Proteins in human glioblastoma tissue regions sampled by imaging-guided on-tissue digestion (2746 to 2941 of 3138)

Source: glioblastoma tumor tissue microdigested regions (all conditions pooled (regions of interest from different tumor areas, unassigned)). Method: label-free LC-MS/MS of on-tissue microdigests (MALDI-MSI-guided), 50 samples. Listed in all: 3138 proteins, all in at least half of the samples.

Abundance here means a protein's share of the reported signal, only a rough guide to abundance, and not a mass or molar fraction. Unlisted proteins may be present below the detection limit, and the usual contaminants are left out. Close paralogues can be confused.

| rank | gene | name | share (ppm) | found in |
| --- | --- | --- | --- | --- |
| 2746 | TIPRL | TIP41-like protein | 11 | 33/50 |
| 2747 | PRKCE | Protein kinase C epsilon type | 11 | 29/50 |
| 2748 | NMRAL1 | NmrA-like family domain-containing protein 1 | 11 | 36/50 |
| 2749 | SPTLC1 | Serine palmitoyltransferase 1 | 11 | 25/50 |
| 2750 | PFDN4 | Prefoldin subunit 4 | 11 | 30/50 |
| 2751 | LGI1 | Leucine-rich glioma-inactivated protein 1 | 11 | 25/50 |
| 2752 | ARL6IP4 | ADP-ribosylation factor-like protein 6-interacting protein 4 | 11 | 26/50 |
| 2753 | IFIT2 | Interferon-induced protein with tetratricopeptide repeats 2 | 11 | 31/50 |
| 2754 | DCPS | m7GpppX diphosphatase | 11 | 39/50 |
| 2755 | GCA | Grancalcin | 11 | 42/50 |
| 2756 | PEF1 | Peflin | 11 | 34/50 |
| 2757 | SCAF4 | SR-related and CTD-associated factor 4 | 11 | 33/50 |
| 2758 | NDUFB6 | NADH dehydrogenase [ubiquinone] 1 beta subcomplex subunit 6 | 11 | 39/50 |
| 2759 | ITPK1 | Inositol-tetrakisphosphate 1-kinase | 11 | 30/50 |
| 2760 | CDK6 | Cyclin-dependent kinase 6 | 11 | 27/50 |
| 2761 | FNTB | Protein farnesyltransferase subunit beta | 11 | 36/50 |
| 2762 | SGTB | Small glutamine-rich tetratricopeptide repeat-containing protein beta | 11 | 37/50 |
| 2763 | DLG3 | Disks large homolog 3 | 11 | 27/50 |
| 2764 | PRPF4 | U4/U6 small nuclear ribonucleoprotein Prp4 | 11 | 31/50 |
| 2765 | NGFR | Tumor necrosis factor receptor superfamily member 16 | 11 | 26/50 |
| 2766 | GATD1 | Glutamine amidotransferase-like class 1 domain-containing protein 1 | 11 | 39/50 |
| 2767 | ZPR1 | Zinc finger protein ZPR1 | 11 | 35/50 |
| 2768 | ILKAP | Integrin-linked kinase-associated serine/threonine phosphatase 2C | 11 | 36/50 |
| 2769 | BCAS3 | BCAS3 microtubule associated cell migration factor | 11 | 30/50 |
| 2770 | FAHD1 | Oxaloacetate tautomerase FAHD1, mitochondrial | 11 | 33/50 |
| 2771 | RASA1 | Ras GTPase-activating protein 1 | 11 | 40/50 |
| 2772 | MRI1 | Methylthioribose-1-phosphate isomerase | 11 | 34/50 |
| 2773 | UBE4A | Ubiquitin conjugation factor E4 A | 11 | 32/50 |
| 2774 | PARP9 | Protein mono-ADP-ribosyltransferase PARP9 | 11 | 30/50 |
| 2775 | CARS2 | Probable cysteine--tRNA ligase, mitochondrial | 11 | 36/50 |
| 2776 | LGALSL | Galectin-related protein | 10 | 33/50 |
| 2777 | ACADS | Short-chain specific acyl-CoA dehydrogenase, mitochondrial | 10 | 41/50 |
| 2778 | CALB2 | Calretinin | 10 | 27/50 |
| 2779 | VPS28 | Vacuolar protein sorting-associated protein 28 homolog | 10 | 29/50 |
| 2780 | EIPR1 | EARP and GARP complex-interacting protein 1 | 10 | 37/50 |
| 2781 | NUP107 | Nuclear pore complex protein Nup107 | 10 | 30/50 |
| 2782 | PPCS | Phosphopantothenate--cysteine ligase | 10 | 31/50 |
| 2783 | UROD | Uroporphyrinogen decarboxylase | 10 | 33/50 |
| 2784 | HMBS | Porphobilinogen deaminase | 10 | 40/50 |
| 2785 | FSD1L | FSD1-like protein | 10 | 26/50 |
| 2786 | CNOT3 | CCR4-NOT transcription complex subunit 3 | 10 | 32/50 |
| 2787 | CRYZL1 | Quinone oxidoreductase-like protein 1 | 10 | 34/50 |
| 2788 | NELFA | Negative elongation factor A | 10 | 31/50 |
| 2789 | PRR36 | Proline-rich protein 36 | 10 | 29/50 |
| 2790 | KANK2 | KN motif and ankyrin repeat domain-containing protein 2 | 10 | 38/50 |
| 2791 | OSBPL1A | Oxysterol-binding protein-related protein 1 | 10 | 34/50 |
| 2792 | POGLUT1 | Protein O-glucosyltransferase 1 | 10 | 37/50 |
| 2793 | DNAJB6 | DnaJ homolog subfamily B member 6 | 10 | 31/50 |
| 2794 | C4BPA | C4b-binding protein alpha chain | 10 | 25/50 |
| 2795 | ABCF3 | ATP-binding cassette sub-family F member 3 | 10 | 29/50 |
| 2796 | SULT4A1 | Sulfotransferase 4A1 | 10 | 30/50 |
| 2797 | PPM1H | Protein phosphatase 1H | 10 | 26/50 |
| 2798 | WASHC4 | WASH complex subunit 4 | 10 | 31/50 |
| 2799 | EIF2B2 | Translation initiation factor eIF2B subunit beta | 10 | 32/50 |
| 2800 | MGST3 | Glutathione S-transferase 3, mitochondrial | 10 | 31/50 |
| 2801 | DPP9 | Dipeptidyl peptidase 9 | 10 | 33/50 |
| 2802 | IKBIP | Inhibitor of nuclear factor kappa-B kinase-interacting protein | 10 | 28/50 |
| 2803 | AAMDC | Mth938 domain-containing protein | 10 | 29/50 |
| 2804 | ADI1 | Acireductone dioxygenase | 10 | 33/50 |
| 2805 | SBF2 | Myotubularin-related protein 13 | 10 | 32/50 |
| 2806 | RAP2A | Ras-related protein Rap-2a | 10 | 33/50 |
| 2807 | EPS8 | Epidermal growth factor receptor kinase substrate 8 | 9.9 | 35/50 |
| 2808 | PAK3 | Serine/threonine-protein kinase PAK 3 | 9.9 | 30/50 |
| 2809 | P2RX7 | P2X purinoceptor 7 | 9.8 | 28/50 |
| 2810 | SEH1L | Nucleoporin SEH1 | 9.8 | 36/50 |
| 2811 | POLR2A | DNA-directed RNA polymerase II subunit RPB1 | 9.8 | 36/50 |
| 2812 | SEL1L | Protein sel-1 homolog 1 | 9.8 | 35/50 |
| 2813 | MAN2B1 | Lysosomal alpha-mannosidase | 9.8 | 32/50 |
| 2814 | TBXAS1 | Thromboxane-A synthase | 9.7 | 35/50 |
| 2815 | SNW1 | SNW domain-containing protein 1 | 9.7 | 32/50 |
| 2816 | ARHGAP17 | Rho GTPase-activating protein 17 | 9.7 | 30/50 |
| 2817 | THUMPD3 | tRNA (guanine(6)-N(2))-methyltransferase THUMP3 | 9.7 | 34/50 |
| 2818 | LUC7L3 | Luc7-like protein 3 | 9.7 | 33/50 |
| 2819 | GOPC | Golgi-associated PDZ and coiled-coil motif-containing protein | 9.7 | 42/50 |
| 2820 | VPS35L | VPS35 endosomal protein-sorting factor-like | 9.7 | 31/50 |
| 2821 | CACNB4 | Voltage-dependent L-type calcium channel subunit beta-4 | 9.6 | 25/50 |
| 2822 | RNMT | mRNA cap guanine-N(7) methyltransferase | 9.6 | 34/50 |
| 2823 | ACSF2 | Medium-chain acyl-CoA ligase ACSF2, mitochondrial | 9.6 | 29/50 |
| 2824 | TIAL1 | Nucleolysin TIAR | 9.6 | 28/50 |
| 2825 | C11orf54 | Ester hydrolase C11orf54 | 9.6 | 25/50 |
| 2826 | TXNDC9 | Thioredoxin domain-containing protein 9 | 9.6 | 40/50 |
| 2827 | WIPI2 | WD repeat domain phosphoinositide-interacting protein 2 | 9.5 | 29/50 |
| 2828 | YARS2 | Tyrosine--tRNA ligase, mitochondrial | 9.5 | 29/50 |
| 2829 | TMX2 | Thioredoxin-related transmembrane protein 2 | 9.5 | 26/50 |
| 2830 | OSBPL11 | Oxysterol-binding protein-related protein 11 | 9.5 | 40/50 |
| 2831 | IFIT5 | Interferon-induced protein with tetratricopeptide repeats 5 | 9.5 | 32/50 |
| 2832 | ECE1 | Endothelin-converting enzyme 1 | 9.5 | 32/50 |
| 2833 | LSM14A | Protein LSM14 homolog A | 9.4 | 32/50 |
| 2834 | PPP1R12C | Protein phosphatase 1 regulatory subunit 12C | 9.4 | 38/50 |
| 2835 | OTUD6B | Deubiquitinase OTUD6B | 9.4 | 37/50 |
| 2836 | PAXX | Protein PAXX | 9.4 | 25/50 |
| 2837 | FCGBP | IgGFc-binding protein | 9.4 | 28/50 |
| 2838 | CERS2 | Ceramide synthase 2 | 9.3 | 35/50 |
| 2839 | WIPF3 | WAS/WASL-interacting protein family member 3 | 9.3 | 27/50 |
| 2840 | PHKA1 | Phosphorylase b kinase regulatory subunit alpha, skeletal muscle isoform | 9.3 | 36/50 |
| 2841 | HDHD5 | Haloacid dehalogenase-like hydrolase domain-containing 5 | 9.2 | 27/50 |
| 2842 | STAU2 | Double-stranded RNA-binding protein Staufen homolog 2 | 9.2 | 32/50 |
| 2843 | MYL6B | Myosin light chain 6B | 9.2 | 40/50 |
| 2844 | RCN3 | Reticulocalbin-3 | 9.2 | 25/50 |
| 2845 | CAMLG | Guided entry of tail-anchored proteins factor CAMLG | 9.2 | 36/50 |
| 2846 | DCUN1D1 | DCN1-like protein 1 | 9.2 | 37/50 |
| 2847 | PYCARD | Apoptosis-associated speck-like protein containing a CARD | 9.1 | 35/50 |
| 2848 | PLPP3 | Phospholipid phosphatase 3 | 9.1 | 27/50 |
| 2849 | PCM1 | Pericentriolar material 1 protein | 9.1 | 30/50 |
| 2850 | VCPIP1 | Deubiquitinating protein VCPIP1 | 9.1 | 36/50 |
| 2851 | PARP4 | Protein mono-ADP-ribosyltransferase PARP4 | 9.1 | 35/50 |
| 2852 | POGLUT3 | Protein O-glucosyltransferase 3 | 9.1 | 34/50 |
| 2853 | TRIP12 | E3 ubiquitin-protein ligase TRIP12 | 9 | 42/50 |
| 2854 | VPS18 | Vacuolar protein sorting-associated protein 18 homolog | 9 | 31/50 |
| 2855 | LSM12 | Protein LSM12 | 9 | 29/50 |
| 2856 | ASNS | Asparagine synthetase [glutamine-hydrolyzing] | 9 | 43/50 |
| 2857 | NT5C | 5'(3')-deoxyribonucleotidase, cytosolic type | 8.9 | 25/50 |
| 2858 | FSD1 | Fibronectin type III and SPRY domain-containing protein 1 | 8.9 | 31/50 |
| 2859 | EIF2B3 | Translation initiation factor eIF2B subunit gamma | 8.9 | 37/50 |
| 2860 | SLC12A4 | Solute carrier family 12 member 4 | 8.9 | 31/50 |
| 2861 | ADAP1 | Arf-GAP with dual PH domain-containing protein 1 | 8.9 | 26/50 |
| 2862 | ASTN1 | Astrotactin-1 | 8.9 | 31/50 |
| 2863 | DCXR | L-xylulose reductase | 8.8 | 27/50 |
| 2864 | BMP2K | BMP-2-inducible protein kinase | 8.8 | 33/50 |
| 2865 | CDH11 | Cadherin-11 | 8.8 | 29/50 |
| 2866 | RABGGTA | Geranylgeranyl transferase type-2 subunit alpha | 8.8 | 32/50 |
| 2867 | CDK11B | Cyclin-dependent kinase 11B | 8.8 | 30/50 |
| 2868 | PKP4 | Plakophilin-4 | 8.8 | 26/50 |
| 2869 | PUM1 | Pumilio homolog 1 | 8.8 | 31/50 |
| 2870 | MID1 | E3 ubiquitin-protein ligase Midline-1 | 8.8 | 25/50 |
| 2871 | MAGI2 | Membrane-associated guanylate kinase, WW and PDZ domain-containing protein 2 | 8.8 | 27/50 |
| 2872 | SYNE2 | Nesprin-2 | 8.7 | 33/50 |
| 2873 | HSD17B8 | (3R)-3-hydroxyacyl-CoA dehydrogenase | 8.7 | 27/50 |
| 2874 | RPTOR | Regulatory-associated protein of mTOR | 8.7 | 31/50 |
| 2875 | GOLM2 | Protein GOLM2 | 8.7 | 32/50 |
| 2876 | CLEC3B | Tetranectin | 8.6 | 35/50 |
| 2877 | MEMO1 | Protein MEMO1 | 8.6 | 36/50 |
| 2878 | VPS33B | Vacuolar protein sorting-associated protein 33B | 8.6 | 45/50 |
| 2879 | NAT10 | RNA cytidine acetyltransferase | 8.6 | 26/50 |
| 2880 | WBP11 | WW domain-binding protein 11 | 8.6 | 28/50 |
| 2881 | KLC2 | Kinesin light chain 2 | 8.5 | 40/50 |
| 2882 | GAR1 | H/ACA ribonucleoprotein complex subunit 1 | 8.5 | 36/50 |
| 2883 | PSD2 | PH and SEC7 domain-containing protein 2 | 8.5 | 33/50 |
| 2884 | NFKB1 | Nuclear factor NF-kappa-B p105 subunit | 8.5 | 33/50 |
| 2885 | STUB1 | E3 ubiquitin-protein ligase CHIP | 8.5 | 25/50 |
| 2886 | COMMD7 | COMM domain-containing protein 7 | 8.4 | 36/50 |
| 2887 | IRF2BPL | Probable E3 ubiquitin-protein ligase IRF2BPL | 8.4 | 31/50 |
| 2888 | FMR1 | Fragile X messenger ribonucleoprotein 1 | 8.4 | 41/50 |
| 2889 | IGF2BP3 | Insulin-like growth factor 2 mRNA-binding protein 3 | 8.4 | 26/50 |
| 2890 | RAPH1 | Ras-associated and pleckstrin homology domains-containing protein 1 | 8.4 | 30/50 |
| 2891 | RHOT2 | Mitochondrial Rho GTPase 2 | 8.4 | 37/50 |
| 2892 | MMP9 | Matrix metalloproteinase-9 | 8.4 | 31/50 |
| 2893 | ATP6AP1 | V-type proton ATPase subunit S1 | 8.4 | 35/50 |
| 2894 | MON2 | Protein MON2 homolog | 8.4 | 38/50 |
| 2895 | PAIP1 | Polyadenylate-binding protein-interacting protein 1 | 8.3 | 28/50 |
| 2896 | S100A12 | Protein S100-A12 | 8.3 | 32/50 |
| 2897 | BUD31 | Protein BUD31 homolog | 8.3 | 37/50 |
| 2898 | SUPT5H | Transcription elongation factor SPT5 | 8.3 | 31/50 |
| 2899 | MTX2 | Metaxin-2 | 8.3 | 35/50 |
| 2900 | HTT | Huntingtin | 8.3 | 41/50 |
| 2901 | BCAM | Basal cell adhesion molecule | 8.3 | 29/50 |
| 2902 | NDUFA7 | NADH dehydrogenase [ubiquinone] 1 alpha subcomplex subunit 7 | 8.3 | 29/50 |
| 2903 | C7 | Complement component C7 | 8.3 | 25/50 |
| 2904 | LCMT1 | Leucine carboxyl methyltransferase 1 | 8.2 | 34/50 |
| 2905 | COMMD4 | COMM domain-containing protein 4 | 8.2 | 34/50 |
| 2906 | NUDT16L1 | Tudor-interacting repair regulator protein | 8.2 | 33/50 |
| 2907 | MPO | Myeloperoxidase | 8.2 | 32/50 |
| 2908 | PHAF1 | Phagosome assembly factor 1 | 8.2 | 36/50 |
| 2909 | ATRX | Transcriptional regulator ATRX | 8.2 | 27/50 |
| 2910 | DKK3 | Dickkopf-related protein 3 | 8.2 | 26/50 |
| 2911 | PPM1E | Protein phosphatase 1E | 8.1 | 27/50 |
| 2912 | ACBD5 | Acyl-CoA-binding domain-containing protein 5 | 8.1 | 26/50 |
| 2913 | SF3B6 | Splicing factor 3B subunit 6 | 8.1 | 33/50 |
| 2914 | PRCC | Proline-rich protein PRCC | 8.1 | 26/50 |
| 2915 | ACYP1 | Acylphosphatase-1 | 8.1 | 28/50 |
| 2916 | NBAS | NBAS subunit of NRZ tethering complex | 8.1 | 31/50 |
| 2917 | FTO | Alpha-ketoglutarate-dependent dioxygenase FTO | 8.1 | 27/50 |
| 2918 | MTM1 | Myotubularin | 8 | 37/50 |
| 2919 | PRUNE1 | Exopolyphosphatase PRUNE1 | 8 | 44/50 |
| 2920 | ASAP3 | Arf-GAP with SH3 domain, ANK repeat and PH domain-containing protein 3 | 8 | 31/50 |
| 2921 | EPHX2 | Bifunctional epoxide hydrolase 2 | 7.9 | 31/50 |
| 2922 | RAD21 | Double-strand-break repair protein rad21 homolog | 7.9 | 28/50 |
| 2923 | DAB2IP | Disabled homolog 2-interacting protein | 7.9 | 34/50 |
| 2924 | RILPL1 | RILP-like protein 1 | 7.9 | 35/50 |
| 2925 | BZW2 | eIF5-mimic protein 1 | 7.9 | 34/50 |
| 2926 | PIK3R4 | Phosphoinositide 3-kinase regulatory subunit 4 | 7.8 | 36/50 |
| 2927 | MICAL3 | [F-actin]-monooxygenase MICAL3 | 7.8 | 30/50 |
| 2928 | HDAC6 | Protein deacetylase HDAC6 | 7.8 | 34/50 |
| 2929 | ZZEF1 | Zinc finger ZZ-type and EF-hand domain-containing protein 1 | 7.8 | 33/50 |
| 2930 | KPNA6/KPNA5 | Importin subunit alpha-7 | 7.8 | 28/50 |
| 2931 | GOLM1 | Golgi membrane protein 1 | 7.8 | 32/50 |
| 2932 | TRAPPC5 | Trafficking protein particle complex subunit 5 | 7.8 | 29/50 |
| 2933 | PXDN | Peroxidasin homolog | 7.8 | 29/50 |
| 2934 | RDH14 | Retinol dehydrogenase 14 | 7.7 | 36/50 |
| 2935 | SLC25A1 | Tricarboxylate transport protein, mitochondrial | 7.7 | 25/50 |
| 2936 | RABEP1 | Rab GTPase-binding effector protein 1 | 7.6 | 26/50 |
| 2937 | PTPRF | Receptor-type tyrosine-protein phosphatase F | 7.5 | 26/50 |
| 2938 | ITFG1 | T-cell immunomodulatory protein | 7.5 | 26/50 |
| 2939 | ENPP6 | Glycerophosphocholine cholinephosphodiesterase ENPP6 | 7.5 | 30/50 |
| 2940 | STK39 | STE20/SPS1-related proline-alanine-rich protein kinase | 7.5 | 35/50 |
| 2941 | CSTF3 | Cleavage stimulation factor subunit 3 | 7.5 | 35/50 |